Title: ZMO0244 (Histone family protein DNA-binding protein), Zymomonas mobilis

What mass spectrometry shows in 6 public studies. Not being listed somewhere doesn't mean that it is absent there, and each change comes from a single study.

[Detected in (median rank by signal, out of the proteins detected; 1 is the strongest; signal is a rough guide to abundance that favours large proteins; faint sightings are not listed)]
* cultured cells  rank 130 of 1500 (6 studies, 82 to 450)

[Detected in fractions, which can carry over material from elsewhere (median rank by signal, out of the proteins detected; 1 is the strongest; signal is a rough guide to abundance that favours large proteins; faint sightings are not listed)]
* cultured cells, culture medium  rank 100 of 1200 (1 study)

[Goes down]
* cellobiose-adapted growth vs glucose growth [cell pellets of Zymomonas mobilis ZM4 expressing Caulobacter crescentus glycosyl hydrolase GH3]: 1.8-fold (n=3)
* cellobiose-adapted growth vs glucose growth [extracellular fraction (culture supernatant) of Zymomonas mobilis ZM4 expressing Caulobacter crescentus glycosyl hydrolase GH3]: 1.6-fold (n=3)
* 0.3 M ethanol vs untreated minimal medium [Zymomonas mobilis ZM4 cultures grown anaerobically]: 1.7-fold (n=3)
* 0.6 M ethanol vs untreated minimal medium [Zymomonas mobilis ZM4 cultures grown anaerobically]: 1.6-fold (n=3)
* 0.8 M ethanol vs untreated minimal medium [Zymomonas mobilis ZM4 cultures grown anaerobically]: 1.5-fold (n=3)
* 0.15 M isobutanol vs untreated minimal medium [Zymomonas mobilis ZM4 cultures grown anaerobically]: 1.6-fold (n=4)